pflD – Pyruvate formate-lyase in Clostridioides difficile [Q180C6]

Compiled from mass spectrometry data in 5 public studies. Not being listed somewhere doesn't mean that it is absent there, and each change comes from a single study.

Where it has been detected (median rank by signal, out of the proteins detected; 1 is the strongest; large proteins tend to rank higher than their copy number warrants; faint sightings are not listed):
spores | #22 of 1100 (1 study)
cultured cells (Clostridioides difficile with Agathobacter rectalis) | #190 of 1700 (1 study)
cultured cells | #430 of 1600 (3 studies, 120 to 510)

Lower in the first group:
Clostridioides difficile ATCC 9689 cells grown in RCM medium in a transwell bottom chamber | co-culture with Bifidobacterium longum (separated by transwell membrane, 10 h) vs monoculture | 2.5x (n=4)
Clostridioides difficile 630 grown anaerobically in mGAM medium | co-culture with Agathobacter rectalis vs mono-culture | 1.6x (n=4)